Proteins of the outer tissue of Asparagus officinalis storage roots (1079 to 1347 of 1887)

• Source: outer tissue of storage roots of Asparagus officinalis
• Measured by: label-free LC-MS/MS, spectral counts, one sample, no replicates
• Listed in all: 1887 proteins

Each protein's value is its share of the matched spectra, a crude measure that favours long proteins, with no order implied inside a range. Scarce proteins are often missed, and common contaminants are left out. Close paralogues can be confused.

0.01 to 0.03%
Gene or accession	Protein
1150668901	protein SUPPRESSOR OF K(+) TRANSPORT GROWTH DEFECT 1
1150668999	cytochrome b5-like
1150669005	glyoxylate/succinic semialdehyde reductase 1
1150669268	putative 4-hydroxy-4-methyl-2-oxoglutarate aldolase 2
1150669822	E3 ubiquitin-protein ligase UPL3, partial
1150670139	NADP-dependent D-sorbitol-6-phosphate dehydrogenase-like
1150670145	pto-interacting protein 1-like isoform X1
1150670270	alpha-N-acetylglucosaminidase isoform X1
1150670330	ras-related protein Rab7-like
1150670410	3-isopropylmalate dehydrogenase 2, chloroplastic-like
1150670588	2-isopropylmalate synthase A-like, partial
1150670723	nitrilase-like protein 2
1150671279	probable aldo-keto reductase 2
1150672455	ubiquitin carboxyl-terminal hydrolase 12-like
1150672774	vacuolar protein sorting-associated protein 32 homolog 2-like
1150673717	brefeldin A-inhibited guanine nucleotide-exchange protein 2-like
1150676148	clustered mitochondria protein-like
1150676300	hexokinase-2-like
1150676308	uncharacterized protein LOC109847110
1150676453	phosphomethylethanolamine N-methyltransferase-like isoform X1
1150676885	altered inheritance of mitochondria protein 32
1150677179	uncharacterized protein LOC109850164
1150677390	ribose-phosphate pyrophosphokinase 4
1150677430	protein ILITYHIA
1150677718	thioredoxin M1, chloroplastic-like
1150677731	coatomer subunit beta-1-like isoform X2
1150677882	glutamine synthetase nodule isozyme-like
1150678071	NADH dehydrogenase [ubiquinone] 1 beta subcomplex subunit 2-like
1150678135	glutathione S-transferase F10-like
1150678958	SEC12-like protein 2
1150679351	uncharacterized protein LOC109825892
1150679905	ubiquitin-conjugating enzyme E2 2
1150680831	uncharacterized protein At4g28440
1150681237	actin-interacting protein 1-2-like
1150681257	signal peptidase complex subunit 3A-like
1150682612	uncharacterized protein LOC109829835
1150682824	histone H2A-like
1150682936	protein TONNEAU 1a-like
1150683399	probable signal peptidase complex subunit 1 isoform X1
1150683558	2-oxoglutarate dehydrogenase, mitochondrial-like
1150683576	glutathione S-transferase zeta class-like isoform X1
1150683586	beta-adaptin-like protein B
1150683635	ras-related protein RABA2a-like
1150683765	cleft lip and palate transmembrane protein 1 homolog isoform X1
1150683779	cullin-associated NEDD8-dissociated protein 1 isoform X3
1150683968	transmembrane 9 superfamily member 1-like
1150684051	peroxidase 12-like
1150684293	protein SIEVE ELEMENT OCCLUSION B
1150684332	isopentenyl-diphosphate Delta-isomerase I
1150684356	uncharacterized protein LOC109830477
1150684380	ervatamin-B-like
1150684548	3-isopropylmalate dehydratase large subunit, chloroplastic
1150684778	omega-hydroxypalmitate O-feruloyl transferase-like
1150684807	pyruvate dehydrogenase E1 component subunit beta-1, mitochondrial
1150684925	uncharacterized protein LOC109830672 isoform X1
1150684962	14 kDa zinc-binding protein
1150685023	60S ribosomal protein L30-like
1150685200	probable bifunctional methylthioribulose-1-phosphate dehydratase/enolase-phosphatase E1 1
1150685979	serine carboxypeptidase 1
1150686093	uncharacterized protein LOC109831306
1150686221	exportin-2
1150686461	ribonuclease TUDOR 2-like
1150686495	multiple organellar RNA editing factor 8, chloroplastic/mitochondrial-like
1150687434	uncharacterized protein LOC109831840 isoform X1
1150688934	eukaryotic translation initiation factor 3 subunit J-like isoform X1
1150689162	probable beta-D-xylosidase 7
1150689368	cytochrome P450 72A15-like
1150690156	proteasome subunit beta type-2-A-like
1150690219	GDP-mannose 3,5-epimerase 1-like
1150690879	protein AUXIN SIGNALING F-BOX 3-like
1150691146	vacuolar protein sorting-associated protein 35B-like
1150691277	probable galactinol--sucrose galactosyltransferase 2
1150691745	probable nucleoredoxin 2 isoform X1
1150691751	calcium-dependent protein kinase 2-like
1150692075	GRF1-interacting factor 2-like
1150693011	cytochrome c oxidase subunit 6b-3-like
1150693049	ras-related protein Rab11D-like
1150693072	GEM-like protein 1
1150693091	protein CutA 1, chloroplastic
1150693107	AP-4 complex subunit mu
1150693314	phosphoserine phosphatase, chloroplastic-like
1150694102	glycine-rich RNA-binding protein 2, mitochondrial-like
1150694227	valine--tRNA ligase, mitochondrial 1-like
1150695685	secretory carrier-associated membrane protein 1-like
1150695725	ruvB-like 2
1150696287	probable clathrin assembly protein At4g32285, partial
1150696389	nuclear-pore anchor
1150696436	ATP-dependent Clp protease proteolytic subunit-related protein 1, chloroplastic
1150696458	coatomer subunit beta'-1-like
1150696467	WAS/WASL-interacting protein family member 3
1150696736	heparanase-like protein 3
1150697460	blue copper protein-like
1150698259	probable methionine--tRNA ligase
1150698335	serine/threonine-protein kinase SAPK7
1150698385	subtilisin-like protease SBT1.9
1150698393	nicotinate phosphoribosyltransferase 1-like isoform X2
1150699162	glycine-rich RNA-binding protein RZ1A
1150699202	uncharacterized protein LOC109836833
1150699270	monothiol glutaredoxin-S11
1150699474	uncharacterized protein LOC109836937 isoform X1
1150699785	probable aquaporin PIP2-8 isoform X1
1150699921	pyruvate dehydrogenase E1 component subunit alpha-3, chloroplastic
1150700100	ATP synthase subunit delta', mitochondrial-like, partial
1150700245	uridine kinase-like protein 1, chloroplastic isoform X2
1150700507	ubiquitin-like modifier-activating enzyme 5
1150700576	la protein 1-like
1150700627	dihydrolipoyllysine-residue succinyltransferase component of 2-oxoglutarate dehydrogenase complex 1, mitochondrial-like
1150700643	isocitrate dehydrogenase
1150700944	acetylornithine deacetylase
1150701297	salicylic acid-binding protein 2-like
1150701396	argininosuccinate lyase, chloroplastic
1150701597	probable UDP-arabinopyranose mutase 5
1150701602	selenium-binding protein 1-like
1150701672	DNA-binding protein MNB1B-like
1150701713	CO(2)-response secreted protease-like
1150701873	synaptotagmin-5-like isoform X1
1150702488	dolichyl-diphosphooligosaccharide--protein glycosyltransferase subunit 2-like
1150702681	tubulin-folding cofactor B
1150703582	histidine--tRNA ligase, cytoplasmic-like
1150703968	inosine-5'-monophosphate dehydrogenase-like, partial
1150704027	uric acid degradation bifunctional protein TTL-like
1150704237	poly(U)-specific endoribonuclease-B isoform X1
1150704275	heterogeneous nuclear ribonucleoprotein A1, A2/B1 homolog
1150705635	clathrin light chain 2-like
1150705829	uncharacterized protein LOC109839585
1150705938	uncharacterized protein LOC109839627
1150706070	probable serine protease EDA2 isoform X1
1150706446	proline iminopeptidase
1150706836	mannosylglycoprotein endo-beta-mannosidase isoform X1
1150706958	fasciclin-like arabinogalactan protein 7
1150707674	splicing factor 3B subunit 1-like
1150707773	7-dehydrocholesterol reductase
1150708834	zinc finger CCCH domain-containing protein 8
1150708840	cytosolic isocitrate dehydrogenase
1150708863	glutamate synthase 1
1150708907	plastidial pyruvate kinase 2
1150708927	guanylate-binding protein 3
1150709032	PITH domain-containing protein 1
1150709041	ras-related protein RIC1
1150709049	DEAD-box ATP-dependent RNA helicase 56-like
1150709520	AT-hook motif nuclear-localized protein 10-like
1150709625	enolase 1, chloroplastic
1150709719	3-oxoacyl-[acyl-carrier-protein] synthase III, chloroplastic-like isoform X1
1150710088	transmembrane 9 superfamily member 11-like
1150710530	glutaredoxin-C8 isoform X1
1150711330	acylpyruvase FAHD1, mitochondrial, partial
1150712280	UBP1-associated protein 2A-like
1150712324	uncharacterized protein LOC109842407
1150712722	uncharacterized protein LOC109842658
1150712899	60S ribosomal protein L10a-like
1150713019	ATP-dependent Clp protease proteolytic subunit 5, chloroplastic
1150713127	uncharacterized protein OsI_027940-like
1150713175	guanine nucleotide-binding protein subunit beta-like protein
1150713402	probable prolyl 4-hydroxylase 4
1150713544	bifunctional aspartokinase/homoserine dehydrogenase 1, chloroplastic-like isoform X1
1150714339	40S ribosomal protein S7-like
1150714686	WEB family protein At5g55860
1150714851	uncharacterized protein LOC109843543
1150714985	heat shock 70 kDa protein, mitochondrial-like
1150715588	protein WVD2-like 4 isoform X1
1150715909	cinnamoyl-CoA reductase 1-like isoform X1
1150716035	reticulon-like protein B4
1150716076	uncharacterized protein At4g28440-like
1150716102	dynein light chain 1, cytoplasmic
1150716105	60S ribosomal protein L18-2-like
1150716119	soluble inorganic pyrophosphatase-like
1150717664	serine/threonine-protein phosphatase 5
1150718129	ras-related protein RABA1f-like
1150718133	uncharacterized protein LOC109844889
1150718160	probable glutathione S-transferase parA
1150718223	fructose-bisphosphate aldolase 3, chloroplastic
1150718233	uncharacterized protein LOC109844935
1150718266	L-Ala-D/L-amino acid epimerase isoform X1
1150718729	V-type proton ATPase subunit F
1150718774	peroxisomal 2,4-dienoyl-CoA reductase-like
1150719964	40S ribosomal protein SA-like
1150721564	carbamoyl-phosphate synthase small chain, chloroplastic
1150722098	acetyl-coenzyme A carboxylase carboxyl transferase subunit alpha, chloroplastic-like
1150723218	flowering locus K homology domain-like
1150723456	probable 2-oxoglutarate-dependent dioxygenase AOP1
1150724055	probable NADH dehydrogenase [ubiquinone] 1 alpha subcomplex subunit 12
1150724219	FT-interacting protein 1-like
1150724324	probable nucleolar protein 5-2
1150724552	aquaporin PIP2-7
1150724703	anthranilate synthase beta subunit 1, chloroplastic-like
1150724754	probable N-acetyl-gamma-glutamyl-phosphate reductase, chloroplastic isoform X1
1150725061	uncharacterized protein LOC109848316 isoform X1
1150725068	peroxisomal adenine nucleotide carrier 1-like
1150725251	cystathionine gamma-synthase 1, chloroplastic-like
1150725253	probable flavin-containing monooxygenase 1
1150725287	ATP-dependent Clp protease proteolytic subunit-related protein 3, chloroplastic-like
1150725297	transmembrane 9 superfamily member 2-like
1150725957	peroxisomal fatty acid beta-oxidation multifunctional protein MFP2-like isoform X1
1150726571	dolichyl-diphosphooligosaccharide--protein glycosyltransferase subunit 1B
1150726801	ATP-citrate synthase alpha chain protein 2-like
1150726941	NAP1-related protein 2-like isoform X1
1150727560	endo-1,3
1150728136	phosphoglycerate kinase, cytosolic-like
1150728138	uncharacterized protein LOC109849464
1150728232	serpin-ZX-like
1150729251	uncharacterized protein LOC109849939
1150729296	putative vesicle-associated membrane protein 726
1150729579	40S ribosomal protein S19-3-like
1150730651	aconitate hydratase, cytoplasmic isoform X1
1150730866	uncharacterized protein LOC109850596
1150730941	uncharacterized protein LOC109850628
1150730951	universal stress protein PHOS34-like
1150731758	uric acid degradation bifunctional protein TTL-like
1150732186	truncated FRIGIDA-like protein 1
1150732399	mitochondrial Rho GTPase 1-like
1150732572	eukaryotic translation initiation factor 6-2
1150732822	glutamate--tRNA ligase, cytoplasmic-like
1150732947	bifunctional UDP-glucose 4-epimerase and UDP-xylose 4-epimerase 1-like
1150733101	18.1 kDa class I heat shock protein-like
1150733136	translationally-controlled tumor protein homolog
1150733239	SH3 domain-containing protein 2
1150733380	peptidyl-prolyl cis-trans isomerase FKBP12
1150734060	4-hydroxy-3-methylbut-2-enyl diphosphate reductase, chloroplastic
1150734524	LIMR family protein Os06g0128200
1150735556	cullin-1-like
1150735636	20 kDa chaperonin, chloroplastic
1150736192	uncharacterized protein LOC109820344
1150736252	ADP-ribosylation factor-like protein 8a
1150736465	LIM domain-containing protein WLIM1-like
1150736625	60S ribosomal protein L37a
1150736680	coatomer subunit epsilon-1-like
1150736772	dual specificity protein phosphatase 12 isoform X1
1150736919	caffeic acid 3-O-methyltransferase-like
1150737072	uncharacterized protein LOC109820713 isoform X1
1150737530	adenylosuccinate synthetase, chloroplastic-like
1150737906	pentatricopeptide repeat-containing protein At1g26460, mitochondrial
1150739025	caffeic acid 3-O-methyltransferase-like
1150739202	protein DMR6-LIKE OXYGENASE 2-like
1150739620	60S ribosomal protein L22-2-like
1150739820	uncharacterized protein LOC109822277
1150739935	alliin lyase-like
1150739988	probable calcium-binding protein CML18
1150740822	polyadenylate-binding protein RBP45-like
1150741079	dihydroorotate dehydrogenase (quinone), mitochondrial isoform X1
1150741561	outer envelope pore protein 16, chloroplastic
1150742137	uncharacterized protein LOC109823308
1150742545	nascent polypeptide-associated complex subunit beta-like
1150742946	thymidylate kinase
1150743210	stearoyl-[acyl-carrier-protein] 9-desaturase 5, chloroplastic-like
1150743563	60S ribosomal protein L7a-1-like
1150743764	subtilisin-like protease SBT5.6 isoform X1
1150744263	eukaryotic translation initiation factor 3 subunit H
1150744273	multiple organellar RNA editing factor 1, mitochondrial-like
1150744784	succinate dehydrogenase [ubiquinone] iron-sulfur subunit 1, mitochondrial-like
1150744833	uncharacterized protein At2g27730, mitochondrial
1150746634	histone H1oo-like
1150746684	programmed cell death protein 4-like
1150747304	fructokinase-1-like
1150747316	monosaccharide-sensing protein 2-like
1150747394	ATP-dependent Clp protease proteolytic subunit 4, chloroplastic
1150747454	40S ribosomal protein S17-3-like
1150747634	10 kDa chaperonin 1, chloroplastic-like
1150747744	sporulation-specific protein 15-like
1150748318	large proline-rich protein BAG6 isoform X2
1150748351	probable phosphoribosylformylglycinamidine synthase, chloroplastic/mitochondrial
1150748401	epidermal growth factor receptor substrate 15-like 1
1150748489	binding partner of ACD11 1-like isoform X1
1150748541	HMG1/2-like protein
1150748616	basic transcription factor 3
1150748884	peptidyl-prolyl cis-trans isomerase CYP18-2 isoform X1
1150749708	ALG-2 interacting protein X
1150749735	stromal 70 kDa heat shock-related protein, chloroplastic-like
1150749794	elongation factor Tu, mitochondrial-like
1150749960	peptide methionine sulfoxide reductase-like